Phosphatidylinositol 3-kinase regulatory subunit beta (PIK3R2), Homo sapiens (entries 1 to 153 of 306)

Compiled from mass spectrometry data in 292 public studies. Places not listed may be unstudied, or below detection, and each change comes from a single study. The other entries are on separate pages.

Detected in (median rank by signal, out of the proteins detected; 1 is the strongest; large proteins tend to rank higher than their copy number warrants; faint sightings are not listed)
* blastocyst: #760 of 5800 (1 study)
* 2-cell embryo: #1300 of 6100 (1 study)
* germinal vesicle oocytes: #1400 of 6000 (1 study)
* SQ20B cells: #1000 of 3200 (1 study)
* HUVEC-CS cells: #1800 of 5900 (1 study)
* K029A cells: #2000 of 6600 (1 study)
* THP-1 macrophages (Homo sapiens with Vaccinia virus): #2200 of 7200 (1 study)
* renal proximal tubular epithelial cells (Homo sapiens with BK polyomavirus): #2300 of 7500 (1 study)
* renal proximal tubular epithelial cells: #2400 of 7500 (1 study)
* kidney tubular epithelial cells: #2800 of 9200 (1 study)
* HCT-15 cells: #2200 of 5400 (1 study)
* SCC61 cells: #1700 of 3300 (1 study)
* glioblastoma cells: #2800 of 8700 (2 studies, 2000 to 3600)
* cardiac organoids: #2500 of 6600 (1 study)
* bone marrow stromal stem cells: #1900 of 3700 (1 study)
* Caco-2 cells: #2500 of 6000 (2 studies, 1900 to 3200)
* Ishikawa cells: #2800 of 6800 (1 study)
* OCI-Ly1 cells: #3100 of 7900 (1 study)
* SK-MEL-28 cells: #3600 of 11000 (1 study)
* MFM223 and MDA-MB-231 cells: #2900 of 6900 (1 study)
* THP-1 macrophages: #2700 of 5900 (2 studies, 2100 to 3300)
* HFFF-TERT fibroblasts (Homo sapiens with Human betaherpesvirus 5): #3100 of 7800 (1 study)
* COR-L24 cells: #3300 of 8500 (1 study)
* OVSAHO cells: #2500 of 5000 (1 study)
* urothelial cells (Homo sapiens with BK polyomavirus): #3100 of 7500 (1 study)
* Hs 578T cells: #2700 of 5600 (2 studies, 1500 to 3900)
* urothelial cells: #3100 of 7500 (1 study)
* LNCaP cells: #2800 of 6100 (6 studies, 1200 to 4100)
* BT-20 cells: #3300 of 8100 (1 study)
* MCF7 and T47D cells: #3200 of 7400 (1 study)
* UPMM2 cells: #2100 of 3000 (1 study)
* mammary xenograft tumor (Homo sapiens with Mus musculus): #3400 of 8100 (1 study)
* cancer cell lines: #3300 of 7300 (1 study)
* fibroblasts (Homo sapiens with Murine respirovirus): #3300 of 7300 (1 study)
* PEO1 cells: #3100 of 6300 (1 study)
* hippocampal graft (Homo sapiens with Mus musculus): #3400 of 7600 (1 study)
* JJN-3 cells: #3600 of 8400 (1 study)
* NCI-H929 cells: #3700 of 8500 (1 study)
* RKO cells: #3400 of 7300 (3 studies, 3300 to 4700)
* LM2 cells: #3400 of 7400 (1 study)
* TIG-3 cells: #3300 of 6700 (1 study)
* dermal fibroblasts: #3000 of 5700 (3 studies, 2700 to 4900)
* U937 cells: #3500 of 7300 (1 study)
* D283 Med cells: #4000 of 9600 (1 study)
* hippocampus: #2600 of 4100 (1 study)
* BT-549 cells: #3200 of 6100 (2 studies, 1800 to 4600)
* BT-474 cells: #3500 of 7300 (2 studies, 2000 to 5000)
* 22Rv1 cells: #3500 of 7000 (2 studies, 2300 to 4700)
* prostate cancer cells: #4100 of 9600 (1 study)
* DAOY cells: #3500 of 7000 (1 study)
* hTERT RPE-1 cells: #3700 of 7800 (2 studies, 3400 to 4000)
* AML cells: #3300 of 6200 (2 studies, 2900 to 3600)
* LNCaP AI cells: #3400 of 6700 (1 study)
* retinal pigment epithelium: #3500 of 7100 (1 study)
* TEX cells: #3500 of 6800 (1 study)
* bone marrow mesenchymal stem cells: #3500 of 7100 (1 study)
* HFFF2 cells: #3500 of 6700 (1 study)
* SW1990 cells: #3500 of 7000 (1 study)
* trophectoderm-like cells: #3900 of 8600 (1 study)
* melanoma: #3600 of 7300 (1 study)
* T-ALL cells: #3700 of 7500 (1 study)
* A375 cells: #3800 of 8100 (3 studies, 3100 to 4300)
* HMC3 cells: #3800 of 8100 (2 studies, 2900 to 4800)
* keratinocytes: #3000 of 4900 (1 study)
* cerebral organoids: #3800 of 7800 (1 study)
* esophagus: #3300 of 6000 (1 study)
* HCT116 cells: #3500 of 6700 (16 studies, middle half 3000 to 3700)
* MD55A3 cells: #3800 of 7700 (1 study)
* MIA PaCa-2 cells: #3500 of 6500 (2 studies, 3000 to 4000)
* osteosarcoma cells: #3700 of 7100 (1 study)
* cerebral cortex: #3300 of 5600 (1 study)
* giant cell tumor of bone cells: #3700 of 7000 (1 study)
* LS180 cells: #4600 of 11000 (1 study)
* K562 cells: #3800 of 7300 (11 studies, middle half 3200 to 4400)
* osteoblasts: #3700 of 7100 (1 study)
* U-87 MG cells: #3800 of 7400 (1 study)
* Flp-In T-REx 293 cells: #4100 of 8300 (1 study)
* MCF10A cells: #3800 of 7400 (3 studies, 3800 to 6000)
* colon cancer cells: #3500 of 6100 (1 study)
* T-REx-293 cells: #4300 of 8900 (1 study)
* NCI-H1975 cells: #4000 of 7900 (1 study)
* MCF-7 cells: #4000 of 7800 (9 studies, middle half 3200 to 4900)
* iPSC-derived neurons: #3900 of 7500 (2 studies, 2400 to 5500)
* HaCaT cells (Homo sapiens with Human alphaherpesvirus 1): #3700 of 6600 (1 study)
* foreskin fibroblasts: #3900 of 7200 (1 study)
* fibroblasts: #3900 of 7000 (2 studies, 3300 to 4500)
* Merkel cell carcinoma xenograft tumor (Homo sapiens with Mus musculus): #4800 of 11000 (1 study)
* IMR-90 cells: #4000 of 7500 (1 study)
* 1321N1 cells: #4900 of 11000 (1 study)
* choroid plexus organoids: #3800 of 6300 (1 study)
* GP2d cells: #3900 of 6700 (1 study)
* bronchial epithelial cells: #3500 of 5500 (1 study)
* brain: #3400 of 5100 (2 studies, 2400 to 4400)
* neurons: #3600 of 5800 (1 study)
* luminal progenitor cells: #3700 of 5800 (1 study)
* bronchial epithelial cells (Homo sapiens with Severe acute respiratory syndrome-related coronavirus): #3500 of 5400 (1 study)
* mesenchymal stem cells: #4000 of 6900 (2 studies, 3800 to 4100)
* LX-2 cells: #4100 of 7300 (2 studies, 3700 to 4500)
* A375R cells: #3600 of 5600 (1 study)
* cultured adipocytes: #3700 of 6000 (1 study)
* mesangial cells: #4000 of 6800 (1 study)
* bronchial epithelial cells (Homo sapiens with Severe acute respiratory syndrome coronavirus 2): #3500 of 5400 (1 study)
* MDA-MB-231 cells: #3900 of 6500 (10 studies, middle half 3400 to 4100)
* HEK293T cells: #4300 of 7600 (13 studies, middle half 3700 to 4700)
* prefrontal cortex: #4500 of 8500 (1 study)
* double-positive cells: #3700 of 5800 (1 study)
* Huh7 cells: #4400 of 7900 (6 studies, 3800 to 5100)
* HFFF2 cells (Homo sapiens with Human betaherpesvirus 5): #4100 of 6800 (1 study)
* NCI-H292 cells: #3900 of 6000 (1 study)
* TT cells: #4500 of 8100 (1 study)
* SaOS-2 cells: #4200 of 7000 (1 study)
* valve interstitial cells: #4400 of 7600 (1 study)
* kidney cortex: #4000 of 6200 (1 study)
* DLD-1 cells: #4800 of 8900 (3 studies, 4500 to 5500)
* KBM-7 cells: #4400 of 7500 (1 study)
* U2OS cells: #4600 of 8000 (4 studies, 3600 to 5400)
* enteroids: #4100 of 6300 (1 study)
* iPSC-derived macrophages: #4900 of 9100 (1 study)
* glioma stem cells: #4800 of 8500 (2 studies, 4400 to 5200)
* A2780 cells: #4400 of 7300 (1 study)
* HFFF-TERT fibroblasts (Homo sapiens with human cytomegalovirus): #4400 of 7300 (1 study)
* 293T cells: #4500 of 7600 (1 study)
* fibroblasts (Homo sapiens with human cytomegalovirus): #4200 of 6600 (1 study)
* MV4-11 cells: #4500 of 7400 (3 studies, 3500 to 4700)
* OVCAR-8 cells: #4100 of 6000 (1 study)
* SH-SY5Y cells: #4800 of 8400 (9 studies, middle half 4000 to 5400)
* adrenal gland: #4400 of 6900 (2 studies, 4000 to 4800)
* telencephalic organoids: #4000 of 5900 (1 study)
* induced pluripotent stem cells: #4700 of 7800 (9 studies, middle half 4100 to 4800)
* iPSC-derived astrocytes (Homo sapiens with JC polyomavirus): #4600 of 7600 (1 study)
* SW620 cells: #4500 of 7200 (2 studies, 4300 to 4700)
* 293T cells (Homo sapiens with Severe acute respiratory syndrome coronavirus 2): #4600 of 7600 (1 study)
* Huh7 cells (Homo sapiens with Severe acute respiratory syndrome coronavirus 2): #4600 of 7600 (1 study)
* GAMG cells: #4400 of 7000 (2 studies, 3900 to 5000)
* RC-K8 cells: #4700 of 7800 (1 study)
* DU145 cells: #4100 of 6000 (1 study)
* SK-N-BE(2) cells: #4600 of 7600 (1 study)
* OV81.2 cells: #4500 of 7200 (1 study)
* 1BR3-hTERT cells: #4600 of 7400 (1 study)
* KCNR cells: #5000 of 8700 (1 study)
* HaCaT cells: #4900 of 8400 (3 studies, 3800 to 5100)
* cultured cancer cells: #4900 of 8300 (1 study)
* PSN1 cells: #5100 of 8900 (1 study)
* PC-3 cells: #4700 of 7500 (5 studies, 2600 to 5400)
* CD34+ hematopoietic stem/progenitor cells: #4500 of 7000 (1 study)
* NB1 cells: #4900 of 8300 (2 studies, 4400 to 5400)
* iPSC-derived dopaminergic neurons: #5100 of 8800 (1 study)
* induced neurons: #4900 of 8100 (2 studies, 4300 to 5400)
* SK-MEL-147 cells: #4800 of 8000 (1 study)
* MDA-MB-468 cells: #5700 of 11000 (1 study)
* HEK293 cells: #4800 of 7700 (14 studies, middle half 4300 to 5100)
* HT-1080 cells: #5000 of 8500 (2 studies, 4400 to 5700)
* HMy2.C1R cells: #4800 of 7700 (1 study)